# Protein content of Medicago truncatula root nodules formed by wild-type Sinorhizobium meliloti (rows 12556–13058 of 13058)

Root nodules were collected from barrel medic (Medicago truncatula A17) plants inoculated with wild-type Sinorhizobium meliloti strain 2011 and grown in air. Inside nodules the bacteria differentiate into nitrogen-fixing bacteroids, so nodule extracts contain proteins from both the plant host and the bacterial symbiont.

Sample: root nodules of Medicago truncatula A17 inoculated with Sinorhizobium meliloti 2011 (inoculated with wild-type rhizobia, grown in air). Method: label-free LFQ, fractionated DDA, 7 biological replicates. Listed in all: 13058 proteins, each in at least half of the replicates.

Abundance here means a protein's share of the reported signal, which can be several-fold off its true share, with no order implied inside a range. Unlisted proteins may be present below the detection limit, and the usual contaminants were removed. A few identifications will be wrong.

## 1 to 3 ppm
* 11405211, LRR receptor-like kinase
* 11405384, Magnesium transporter
* 11405866, 21.7 kDa class VI heat shock protein
* 11406566, Ankyrin repeat plant-like protein
* 11406752, LRR receptor-like kinase
* 11406897, DUF1639 family protein
* 11406898, Exostosin family protein
* 11407199, Uncharacterized protein
* 11407624, Ankyrin repeat plant protein
* 11407895, HXXXD-type acyl-transferase family protein
* 11408558, Cytochrome P450 81E8
* 11408905, Polymerase/histidinol phosphatase-like protein, putative
* 11409378, Putative ribonuclease E
* 11409998, Matrix metalloproteinase
* 11410109, Putative pseudouridylate synthase, tRNA pseudouridine(38-40) synthase
* 11410603, Homeobox prospero protein
* 11410657, Polygalacturonase non-catalytic protein
* 11411032, Peroxidase
* 11411326, Cytochrome P450 family monooxygenase
* 11411397, Mediator of RNA polymerase II transcription subunit 1
* 11412298, Transmembrane protein, putative
* 11412399, ADP/ATP carrier protein
* 11413571, DUF616 family protein
* 11413892, Pollen Ole e I family allergen
* 11415181, LRR receptor-like kinase family protein
* 11415324, Peroxidase
* 11415692, Pyruvate decarboxylase
* 11416264, Electron transporter, putative
* 11416329, Putative tRNA (Guanosine(18)-2-O)-methyltransferase
* 11416688, Pmr5/Cas1p GDSL/SGNH-like acyl-esterase family protein
* 11416716, Orcinol O-methyltransferase
* 11416797, GRAS family transcription factor
* 11417006, Alpha/beta hydrolase family protein
* 11417057, Beta-1,3-galactosyltransferase-like protein
* 11417191, Putative tetratricopeptide-like helical domain-containing protein
* 11417253, 26S proteasome regulatory particle triple-A ATPase protein
* 11417286, DUF789 family protein
* 11417867, Methyltransferase family protein
* 11417986, Leucoanthocyanidin dioxygenase-like protein
* 11418002, DUF399 family protein
* 11418489, Dof-type zinc finger DNA-binding family protein
* 11418533, Rhamnogalacturonate lyase B-like protein
* 11418916, Hydroxyproline-rich glycoprotein family protein
* 11418979, YegS/Rv2252/BmrU family lipid kinase
* 11418994, LysM type receptor kinase
* 11419063, WNK kinase
* 11419123, Putative aminoacyltransferase, E1 ubiquitin-activating enzyme
* 11419418, DNL zinc finger protein
* 11420076, Ribulose bisphosphate carboxylase small chain
* 11420087, FAD-dependent oxidoreductase
* 11420306, Putative transferase, protein kinase RLK-Pelle-RLCK-IXb family
* 11420505, Glycoside hydrolase family 17 protein
* 11421244, MYB transcription factor MYB91
* 11421396, Uncharacterized protein
* 11421701, Pmr5/Cas1p GDSL/SGNH-like acyl-esterase family protein
* 11421901, DUF946 family protein
* 11421974, Transmembrane protein, putative
* 11422473, Chlorophyll a-b binding protein, chloroplastic
* 11422591, Chromosome condensation regulator RCC1 repeat protein
* 11422605, Anthranilate synthase alpha 1
* 11423042, DUF1677 family protein
* 11423600, Putative amino acid transporter, transmembrane domain-containing protein
* 11423735, Low PSII accumulation protein
* 11423879, Putative transcription factor TCP family
* 11424336, Lipoxygenase
* 11424521, DUF247 domain protein
* 11425027, Putative ribosomal protein Rsm22, bacterial-type
* 11425243, Purple acid phosphatase
* 11425729, BZIP transcription factor
* 11425762, Putative transcription factor Trihelix family
* 11426226, Putative transcription regulator mTERF family
* 11426328, Embryonic abundant-like protein
* 11426465, Mannan endo-1,4-beta-mannosidase-like protein
* 11426528, Exostosin family protein
* 11426574, Lipase/lipooxygenase, PLAT/LH2 family protein, putative
* 11426725, Thermospermine synthase ACAULIS protein
* 11426830, Apoptosis antagonizing transcription factor
* 11427859, Putative UDP-glucuronosyl/UDP-glucosyltransferase
* 11428108, Core-2/I-branching enzyme
* 11428114, HXXXD-type acyl-transferase family protein
* 11428547, Putative DNA helicase chromatin remodeling SNF2 family
* 11429674, (R)-specific enoyl-CoA hydratase
* 11429910, D-mannose-binding lectin protein, putative
* 11430468, Armadillo/beta-catenin repeat protein
* 11430539, Protein phosphatase 2C family protein
* 11430737, Auxin-independent growth promoter-like protein
* 11430773, Receptor-like kinase
* 11430798, Chaperone DnaJ domain protein
* 11431146, 2-deoxymugineic-acid 2-dioxygenase-like protein, putative
* 11431653, EF hand calcium-binding family protein
* 11431919, Armadillo/beta-catenin-like repeat protein
* 11431993, NAD(P)-binding rossmann-fold protein
* 11432049, Pentatricopeptide (PPR) repeat protein
* 11432174, Glycosyltransferase
* 11432279, LysM receptor kinase K1B
* 11432844, Lanatoside 15-O-acetylesterase
* 11433346, Putative transcription factor C2H2 family
* 11433705, Uridine kinase
* 11433738, Putative tripeptidyl-peptidase II
* 11434111, 2-carboxy-D-arabinitol 1-phosphate (CA1P) phosphatase
* 11434183, Putative transcription factor C2H2 family
* 11434214, Extra-large G-like protein
* 11434550, Flavinator of succinate dehydrogenase
* 11434786, Alpha-1,3-mannosyltransferase, putative
* 11434893, Phospholipid-transporting ATPase
* 11435057, S-acyltransferase
* 11435547, Formin-like protein
* 11435829, Putative WEB family protein
* 11435836, Magnesium transporter
* 11436346, Putative exoribonuclease II transcription factor C2H2 family
* 11436472, Auxin efflux carrier family protein
* 11436720, Peptide chain release factor 2
* 11437333, Cytochrome P450 family protein
* 11437617, Chitinase (Class Ib) / Hevein
* 11437786, Dirigent protein
* 11438168, Kunitz type trypsin inhibitor / Alpha-fucosidase
* 11439135, LRR receptor-like kinase
* 11439401, U-box kinase family protein
* 11440187, Gibberellin-regulated family protein
* 11440286, Transmembrane protein, putative
* 11440464, Putative tetratricopeptide-like helical domain-containing protein
* 11440635, Drug resistance transporter-like ABC domain protein
* 11440652, Transmembrane protein
* 11440807, 3-N-debenzoyl-2-deoxytaxol benzoyltransferase
* 11442012, Purple acid phosphatase
* 11442371, LRR receptor-like kinase family protein
* 11443014, Ataxia telangiectasia mutated protein, putative
* 11443517, Basic helix loop helix (BHLH) family transcription factor
* 11443546, GTP-binding protein
* 11443662, O-acyltransferase
* 11443820, Ubiquitin-conjugating enzyme E2
* 11443962, AN1-like zinc finger protein
* 11444029, Cytochrome P450 family 94 protein
* 11445459, NBS-LRR type disease resistance protein
* 11445960, Lecithin:cholesterol acyltransferase
* 11446068, LRR receptor-like kinase family protein
* 11446118, Transcription termination factor family protein
* 11446119, CHY and CTCHY and RING-type zinc finger protein
* 11446121, Cyclin-dependent kinase
* 11446780, DEAD-box ATP-dependent RNA helicase
* 11446941, Receptor-like kinase
* 25479534, GDSL-like lipase/acylhydrolase
* 25480021, U6 snRNA phosphodiesterase
* 25480086, Glycoside hydrolase family 18 protein
* 25480816, Cytochrome P450 family 71 protein
* 25480837, Proton-dependent oligopeptide transport family protein
* 25482220, Prolyl oligopeptidase-like protein
* 25482242, Peptide/nitrate transporter plant
* 25482383, NB-ARC domain disease resistance protein
* 25482460, BTB/POZ domain plant protein
* 25482522, Ankyrin repeat plant-like protein
* 25482868, DNA-binding protein SMUBP-2
* 25483149, Polygalacturonase inhibitor
* 25483198, Pterin-4-alpha-carbinolamine dehydratase
* 25483436, S-locus lectin kinase family protein
* 25483720, Harpin-induced-like protein
* 25483926, Allergen Pru protein, putative
* 25484008, Serine/Threonine-kinase CCR1-like protein
* 25484014, Serine/Threonine kinase stpk-V protein
* 25484052, Putative transcription factor C2H2 family
* 25484450, Cofilin/actin-depolymerizing factor-like protein
* 25484484, Trichome birefringence-like protein
* 25484487, Pantothenate kinase
* 25484618, Plastid transcriptionally active protein
* 25484953, PPR containing plant-like protein
* 25485025, Transmembrane protein, putative
* 25485152, Zinc finger, C3HC4 type (RING finger) protein
* 25485245, Xyloglucan endotransglucosylase/hydrolase
* 25485252, Putative transferase
* 25485266, Cysteine-rich receptor-kinase-like protein
* 25485529, Plasma-membrane choline transporter family protein
* 25485660, Putative aminoacyltransferase, E1 ubiquitin-activating enzyme
* 25485961, Pmr5/Cas1p GDSL/SGNH-like acyl-esterase family protein
* 25486537, Auxin response factor
* 25487040, Glutathione S-transferase, amino-terminal domain protein
* 25487125, Cytochrome P450 family monooxygenase
* 25487592, Disease resistance protein (CC-NBS-LRR class) family protein
* 25488107, Putative transcription regulator mTERF family
* 25488202, Peroxidase
* 25488284, LRR receptor-like kinase family protein
* 25488823, Fucosyltransferase
* 25488992, 1,4-alpha-glucan-branching enzyme/amyloplastic protein
* 25489166, 50S ribosomal protein L17
* 25489208, OPT family oligopeptide transporter
* 25489355, Poly(A) RNA polymerase GLD2-like protein
* 25489825, Leucine-rich receptor-like kinase family protein
* 25490728, Poly(A)-specific ribonuclease PARN protein
* 25491015, Translocon at the inner envelope membrane ofs 110 protein
* 25491097, Glutathione S-transferase, amino-terminal domain protein
* 25491116, Linoleate 13S-lipoxygenase 2-1, related protein
* 25491356, Putative Zein-binding domain-containing protein
* 25491428, Dirigent protein
* 25492372, Coiled-coil SMC6 And NSE5 INteracting (CANIN) domain-containing protein
* 25493295, Dynamin-related protein 5B-2
* 25493323, Serine esterase family protein, putative
* 25493497, FAD-dependent oxidoreductase
* 25493555, Dynamin-like protein 1E
* 25493780, PPR containing plant-like protein
* 25494012, Putative oxidoreductase
* 25494125, Carboxypeptidase
* 25494205, Protein phosphatase 2C ABI2-like protein
* 25494229, Cytokinin oxidase/dehydrogenase-like protein
* 25494362, DNA polymerase III subunit gamma/tau
* 25495196, Potassium transporter
* 25495325, Plant calmodulin-binding-like protein
* 25495544, Glycoside hydrolase family 81 protein
* 25496369, Hydroxyproline-rich glycoprotein family protein
* 25497347, DHHA1 domain protein
* 25498747, GDSL-like lipase/acylhydrolase
* 25498854, Alpha-galactosidase
* 25498861, Uncharacterized protein
* 25499537, Gibberellin receptor GID1, putative
* 25500417, 2,3-diketo-5-methylthio-1-phosphopentane phosphatase
* 25500544, Disease resistance protein (TIR-NBS-LRR class), putative
* 25500575, LRR receptor-like kinase
* 25500637, Methyltransferase, putative
* 25501664, DUF1162 family protein
* 25502109, D111/G-patch domain protein
* 25502686, Putative amino acid transporter, transmembrane domain-containing protein
* A0A072TI09, F-box/RNI/FBD-like domain protein
* A0A072TKM2, Glycosyltransferase
* A0A072TL62, LRR receptor-like kinase plant
* A0A072TMB7, EF hand calcium-binding family protein
* A0A072TN59, Propionyl-CoA carboxylase, putative
* A0A072TT54, OBP32pep, putative
* A0A072TT59, Pre-mRNA-processing factor 39, putative
* A0A072TVC4, Pirin-like plant protein
* A0A072TVM2, Zinc finger C-x8-C-x5-C-x3-H type family protein
* A0A072U3G6, START-2 domain protein
* A0A072U4I6, Violaxanthin de-epoxidase
* A0A072U4W6, Putative xyloglucan 6-xylosyltransferase
* A0A072U549, Haloacid dehalogenase-like hydrolase family protein
* A0A072U8M9, Putative tetrapyrrole methylase
* A0A072U8X7, Cationic amino acid transporter 2, vacuolar protein
* A0A072U971, Global transcription factor group protein
* A0A072UAY6, MAP kinase kinase kinase-like protein
* A0A072UCK9, Putative senescence/spartin-associated
* A0A072UG52, F-box/LRR-like protein
* A0A072UI11, Proton-dependent oligopeptide transport family protein
* A0A072UI61, Putative spindle and kinetochore-associated protein
* A0A072UKR4, Hexosyltransferase
* A0A072UNP3, Putative DNA-directed DNA polymerase
* A0A072URV5, Serine/threonine protein phosphatase 2A regulatory subunit
* A0A072UWL9, PolI-like B DNA polymerase
* A0A072UXD8, WW domain protein, putative
* A0A072UZ20, Kinase 1B
* A0A072UZ68, Serine/Threonine kinase family protein
* A0A072V0S8, Nucleotidyltransferase family protein
* A0A072V4W4, S-acyltransferase
* A0A072V786, Cytochrome P450 family 71 protein
* A0A072V819, Pmr5/Cas1p GDSL/SGNH-like acyl-esterase family protein
* A0A072VAE0, Lipoxygenase
* A0A072VD50, O-acyltransferase (WSD1-like) family protein
* A0A072VE55, Sulfite exporter TauE/SafE family protein
* A0A072VE65, ICE-like protease (Caspase) p20 domain protein
* A0A072VF98, Adenosine/AMP deaminase
* A0A072VJ96, RING/FYVE/PHD zinc finger protein
* A0A072VLB9, PHD zinc finger protein
* A0A072VM93, Transcription factor jumonji family protein
* A0A072VP05, LRR receptor-like kinase family protein
* A0A072VP53, DNA replication regulator dpb11, putative
* A0A072VPD8, Patatin
* A0A072VQB3, Homocysteine S-methyltransferase-like protein
* A0A072VRN7, Protein accumulation AND replication OFs protein
* A0A072VSR3, Thioredoxin superfamily protein, putative
* A0A072VZ02, E3 ubiquitin ligase-like protein
* A2Q1P2, Class I glutamine amidotransferase
* B5AGY8, LRR receptor-like kinase
* CYP94A14, Cytochrome P450 family-dependent fatty acid hydroxylase
* eda1, putative KHG/KDPG aldolase from Sinorhizobium meliloti
* fixT1, FixT1 antikinase protein from Sinorhizobium meliloti
* G7I3B8, Para-aminobenzoate synthase
* G7I4T2, Peroxisomal membrane 22 kDa (Mpv17/PMP22) family protein
* G7I6V2, GRF1-interacting factor-like protein
* G7IB87, Calcineurin B-like protein 4-1
* G7IBT6, Protein phosphatase 2C-like protein
* G7IES4, Putative non-specific protein-tyrosine kinase RLK-Pelle-RLCK-IXb family
* G7IM74, DUF1685 family protein
* G7IR11, Plant/T3F20-21 protein, putative
* G7IWI2, Putative transcription factor bHLH family
* G7J0L7, Amidohydrolase YtcJ-like protein, putative
* G7J2N3, Chromosome condensation regulator RCC1 repeat protein
* G7J2T9, GDP-mannose transporter GONST3
* G7J513, Protein BCCIP homolog
* G7J5E3, Phox (PX) domain protein
* G7J632, Lipoxygenase
* G7J6W4, Calcineurin B-like protein 4-1
* G7JB73, Protein yippee-like
* G7JBK2, MAP kinase kinase kinase
* G7JBM5, 1-deoxy-D-xylulose-5-phosphate synthase
* G7JC98, Potassium channel KAT3 protein
* G7JE36, Non-specific serine/threonine protein kinase
* G7JHJ3, Asparagine synthase
* G7JJL6, Organic cation/carnitine transporter
* G7JLI1, BTB/POZ domain protein
* G7JMN8, Zinc finger protein
* G7JPY7, Putative transcription factor WRKY family
* G7JR12, ABC transporter B family protein
* G7JWQ4, Chorismate mutase
* G7KAP6, Hexosyltransferase
* G7KC60, Brassinazole-resistant 1 protein
* G7KCV9, Las1 family protein, putative
* G7KEW9, RING-type E3 ubiquitin transferase
* G7KF31, Basic helix loop helix (BHLH) family transcription factor
* G7KIB0, Putative NADP-retinol dehydrogenase
* G7KJ34, NB-ARC domain protein
* G7KJ88, PPR containing plant-like protein
* G7KTQ8, Glycogen synthase kinase
* G7KWH1, Glucose-6-phosphate 1-dehydrogenase
* G7KX34, Putative dual-specificity kinase TKL-Pl-4 family
* G7KYF6, Drug resistance transporter-like ABC domain protein
* G7L4V2, Nitrate transporter 1
* G7L8G8, Embryonic abundant-like protein
* G7LAD8, Phosphoglycerate/bisphosphoglycerate mutase family protein
* G7LBQ6, Anion transporter 4
* G7LCS5, Putative transcription factor WD40-like family
* G7LIR3, Alpha/beta-hydrolase superfamily protein
* hutH2, Histidine ammonia-lyase from Sinorhizobium meliloti
* ID:35917549, Hypothetical protein from Sinorhizobium meliloti
* ID:35917722, Transcriptional regulator,LysR family from Sinorhizobium meliloti
* ID:35918884, hypothetical protein from Sinorhizobium meliloti
* ID:35919447, ABC transporter,ATP-binding protein,involved in amino acid or peptide transport from Sinorhizobium meliloti
* ID:35921017, hydrolase from Sinorhizobium meliloti
* ID:35934646, Formaldehyde dehydrogenase (glutathione) from Sinorhizobium meliloti
* ID:35934900, hypothetical protein from Sinorhizobium meliloti
* ID:35935167, Putative erythritol ABC transporter,ATP-binding protein from Sinorhizobium meliloti
* ID:35935217, Putative transcriptional regulator from Sinorhizobium meliloti
* ID:35935287, Putative ionic voltage-gated channel protein from Sinorhizobium meliloti
* ID:35935737, putative sugar ABC transporter from Sinorhizobium meliloti
* ID:35935835, Putative glycosyltransferase involved in the polymerization of the Kdo homopolymeric capsule from Sinorhizobium meliloti
* ID:35935953, ABC transporter,periplasmic solute-binding protein from Sinorhizobium meliloti
* ID:35936391, Putative aminotransferase from Sinorhizobium meliloti
* ID:35936555, hypothetical protein from Sinorhizobium meliloti
* ID:35937330, Hypothetical protein from Sinorhizobium meliloti
* ID:35937726, Putative transcriptional regulator,gntR family protein from Sinorhizobium meliloti
* ID:35937950, L-fuculose-phosphate aldolase from Sinorhizobium meliloti
* ID:35938076, Putative sugar uptake ABC transporter ATP-binding protein from Sinorhizobium meliloti
* ID:35938144, Putative transcriptional regulator,GntR or ArsR family protein from Sinorhizobium meliloti
* ID:35938236, Putative 4-hydroxyphenylpyruvate dioxygenase from Sinorhizobium meliloti
* ID:35966210, hypothetical protein from Sinorhizobium meliloti
* ID:35966287, hypothetical protein from Sinorhizobium meliloti
* ID:35966295, putative transcriptional regulator from Sinorhizobium meliloti
* ID:35966409, Putative dioxygenase Rieske 2Fe-2S family protein from Sinorhizobium meliloti
* ID:35966551, hypothetical protein from Sinorhizobium meliloti
* ID:35966556, hypothetical protein from Sinorhizobium meliloti
* ID:35966681, hypothetical protein from Sinorhizobium meliloti
* ID:35966958, hypothetical protein from Sinorhizobium meliloti
* ID:35967638, Hypothetical protein from Sinorhizobium meliloti
* ID:35967680, Putative signal transduction histidine kinase,phosphotransfer (Hpt) region from Sinorhizobium meliloti
* ID:35967756, hypothetical protein from Sinorhizobium meliloti
* ID:35967762, hypothetical protein from Sinorhizobium meliloti
* ID:35967770, Hypothetical protein from Sinorhizobium meliloti
* ID:35968013, Hypothetical protein from Sinorhizobium meliloti
* ID:35968150, hypothetical protein,may be a DNA-binding transcription factor from Sinorhizobium meliloti
* ID:35968185, Hypothetical protein from Sinorhizobium meliloti
* ID:35968250, putative transcriptional regulator from Sinorhizobium meliloti
* ID:35968499, Putative uracil and uridine ABC transporter,permease component from Sinorhizobium meliloti
* ID:35968516, Hypothetical protein from Sinorhizobium meliloti
* ID:35968532, Transcription regulator Crp/Fnr family from Sinorhizobium meliloti
* ID:35968582, Putative organic acid ABC transporter,ATP-binding component from Sinorhizobium meliloti
* ID:35968590, Putative beta-lactamase precursor protein from Sinorhizobium meliloti
* ID:35968648, Putative high-affinity branched-chain amino acid transport ATP-binding ABC transporter from Sinorhizobium meliloti
* ID:35968876, Transcription regulator LysR family from Sinorhizobium meliloti
* ID:35968912, putative signal peptide protein from Sinorhizobium meliloti
* ID:35969060, Transcription regulator TetR family from Sinorhizobium meliloti
* ID:35969184, Putative carbon monoxide dehydrogenase small subunit from Sinorhizobium meliloti
* ID:35969272, Transcriptional repressor,ROK family from Sinorhizobium meliloti
* ID:35973325, hypothetical protein from Sinorhizobium meliloti
* ID:35973398, Putative aldehyde dehydrogenase from Sinorhizobium meliloti
* ID:35973425, Hypothetical protein from Sinorhizobium meliloti
* ID:35973443, Putative acyl-CoA synthetase from Sinorhizobium meliloti
* kup2, Kup2 Potassium uptake protein from Sinorhizobium meliloti
* lppB, Lipoprotein precursor from Sinorhizobium meliloti
* minE, Putative cell division inhibitor from Sinorhizobium meliloti
* MTR_0082s0260, Cytochrome C biogenesis protein CcmFC protein
* MTR_1088s0010, Flavin-containing monooxygenase
* MTR_1g015120, C2 NT-type domain-containing protein
* MTR_1g044020, Rpp4C3
* MTR_1g075480, Putative tetratricopeptide-like helical domain-containing protein
* MTR_1g097690, Type I inositol-1,4,5-trisphosphate 5-phosphatase
* MTR_1g103810, Photosystem II Pbs27 protein
* MTR_1g109170, ATP-dependent RNA helicase DHX36-like protein
* MTR_2g007250, Vacuolar protein sorting-associated protein, putative
* MTR_2g016280, Non-specific serine/threonine protein kinase
* MTR_2g072330, Cytochrome P450 family 72 protein
* MTR_2g100130, Serine/threonine-protein phosphatase PP1
* MTR_3g005340, O-fucosyltransferase family protein
* MTR_3g010010, Transducin/WD40 repeat protein
* MTR_3g012310, NBS-LRR type disease resistance protein
* MTR_3g017390, Chromatin remodeling complex subunit
* MTR_3g019025, Integrator complex subunit-like protein
* MTR_3g062570, LRR receptor-like kinase
* MTR_3g076570, Pollen defective IN guidance-like protein
* MTR_3g096020, O-fucosyltransferase family protein
* MTR_3g098590, DCD (Development and cell death) domain protein
* MTR_3g110240, Casein kinase I-like protein
* MTR_4g010330, DUF4050 family protein
* MTR_4g027425, Nucleotidyltransferase family protein
* MTR_5g025590, Nucleotide-diphospho-sugar transferase family protein
* MTR_5g028750, CC-NBS-LRR resistance protein, putative
* MTR_5g079860, 23S rRNA m2A2503 methyltransferase
* MTR_5g096470, Vesicle transport protein
* MTR_5g097410, Cytokinin receptor histidine kinase
* MTR_6g005320, DEAD-box ATP-dependent RNA helicase
* MTR_6g008140, Disease resistance protein (TIR-NBS-LRR class)
* MTR_6g017235, Uncharacterized protein
* MTR_6g018620, Nodulin MtN21/EamA-like transporter family protein
* MTR_6g032820, O-glycosyl hydrolase family 17 protein
* MTR_6g072100, GNAT family acetyltransferase
* MTR_7g056510, G-type lectin S-receptor-like Serine/Threonine-kinase
* MTR_7g095680, Heat shock transcription factor A3
* MTR_8g007375, PPR containing plant-like protein
* MTR_8g023990, B3 DNA-binding domain protein
* MTR_8g075310, IAA-amino acid hydrolase ILR1-like protein
* MTR_8g077125, GTP-binding protein Era protein
* MTR_8g088160, Aldo/keto reductase family oxidoreductase
* MTR_8g094180, Core-2/I-branching enzyme
* MTR_8g098655, ARID/bright DNA-binding domain protein
* mutM, putative formamidopyrimidine-DNA glycosylase from Sinorhizobium meliloti
* ndiA-1, Putative nutrient deprivation-induced protein from Sinorhizobium meliloti
* nodE, NodE beta ketoacyl ACP synthase from Sinorhizobium meliloti
* NSP1, Protein NODULATION SIGNALING PATHWAY 1
* olsA, Acyltransferase from Sinorhizobium meliloti
* paaE, putative phenylacetic acid degradation oxidoreductase from Sinorhizobium meliloti
* paaZ, Aldehyde dehydrogenase (NAD+) from Sinorhizobium meliloti
* PIN4, Auxin efflux carrier component
* rhaT, ATP-binding component of rhamnose transport system from Sinorhizobium meliloti
* selB, Selenocysteine-specific elongation factor from Sinorhizobium meliloti
* sitC, Manganese ABC transporter permease from Sinorhizobium meliloti
* supB, Putative sugar ABC transporter ATP-binding protein from Sinorhizobium meliloti
* tauX, Putative taurine dehydrogenase small subunit from Sinorhizobium meliloti
* tilS, Putative tRNA(Ile)-lysidine synthase from Sinorhizobium meliloti

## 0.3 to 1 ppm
* 11405514, NB-ARC domain disease resistance protein
* 11405563, Sulfotransferase
* 11406063, Protein YIPF
* 11406771, Cellulose synthase
* 11408619, F-box SKIP31-like protein
* 11413806, Polyketide cyclase/dehydrase and lipid transporter
* 11417160, F-box SKIP23-like protein
* 11418309, Cytochrome P450 family protein
* 11419275, NBS-LRR type disease resistance protein
* 11419442, Pectinesterase
* 11419761, Putative sensitivity To Red Light Reduced-like, SRR1
* 11420048, Two-component response regulator
* 11423109, LRR receptor-like kinase
* 11430715, Isoflavone-7-O-methyltransferase
* 11431135, Cytochrome P450 family protein
* 11432311, 3-hydroxy-3-methylglutaryl coenzyme A reductase
* 11433230, Purple acid phosphatase
* 11437530, Glyceraldehyde-3-phosphate dehydrogenase
* 11438342, Cytochrome P450 family flavone synthase
* 11442357, Alpha/beta-hydrolase superfamily protein
* 11443152, Acetyltransferase (GNAT) domain protein
* 25484466, RING-type E3 ubiquitin transferase
* 25485792, DUF7875 domain-containing protein
* 25487250, Putative histone acetyltransferase chromatin regulator PHD family
* 25489067, LRR and NB-ARC domain disease resistance protein
* 25492072, Embryo defective 1923 protein, putative
* 25492807, Amidase C869.01-like protein, putative
* 25494344, ATP-dependent 6-phosphofructokinase
* 25496772, Plastid movement impaired protein
* 25497578, PLC-like phosphodiesterase superfamily protein
* 25498646, Plant inositol phosphorylceramide synthase
* 25501359, Glycosyltransferase
* 25501536, LRR receptor-like kinase
* A0A072TUU1, Myb transcription factor
* A0A072TWJ7, Patatin
* A0A072TZR6, Receptor-like serine/threonine-protein kinase
* A0A072U3P9, DUF3741 family protein
* A0A072UDX2, Receptor-like serine/threonine-protein kinase
* A0A072V0F5, PRR response regulator
* A0A072VFA4, Phosphatidylglycerolphosphate synthase
* A0A072VPJ2, Malate dehydrogenase
* A0A072VWJ3, Putative transcription factor WD40-like family
* CYP704G5, Cytochrome P450 family protein
* folD1, putative bifunctional protein: methylenetetrahydrofolate dehydrogenase,methenyltetrahydrofolate cyclohydrolase from Sinorhizobium meliloti
* G7IFP9, F-box/LRR protein
* G7IYY4, Receptor-like serine/threonine-protein kinase
* G7J8W6, Ankyrin repeat and BTB/POZ domain protein
* G7JW95, Ferredoxin--NADP reductase, chloroplastic
* G7KWI8, Putative minus-end-directed kinesin ATPase
* G7L0I6, Nucleolar MIF4G domain protein
* G7LHE4, LRR receptor-like kinase
* HCAR, 7-hydroxymethyl chlorophyll a reductase
* ID:35934694, putative FAD-dependent oxidoreductase from Sinorhizobium meliloti
* ID:35934804, Inositol-phosphate phosphatase from Sinorhizobium meliloti
* ID:35936671, Putative transcriptional regulator,TetR family protein from Sinorhizobium meliloti
* ID:35937404, Putative two-component sensor histidine kinase from Sinorhizobium meliloti
* ID:35967536, Putative transcription regulator from Sinorhizobium meliloti
* MTR_1g030060, Uncharacterized protein
* MTR_1g070490, Hexosyltransferase
* MTR_1g110110, Wall associated kinase-like protein
* MTR_4g063930, Kinase 1B
* MTR_4g091570, G-type lectin S-receptor-like Serine/Threonine-kinase
* MTR_4g130830, DNase I superfamily protein
* MTR_6g046570, Disease resistance protein (CC-NBS-LRR class) family protein
* MTR_7g086730, Putative transcription factor TFIIB, brf1, TBP-binding domain-containing protein
* pdxA3, putative pyridoxal phosphate biosynthetic protein PdxA from Sinorhizobium meliloti
* rnhA1, putative ribonuclease HI protein from Sinorhizobium meliloti

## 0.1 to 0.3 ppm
* 11445312, Phototropin-2 protein
* A0A072VFK5, LysM receptor kinase K1B
* G7IBK4, Peroxidase
* MTR_2g062660, Myosin family XI heavy chain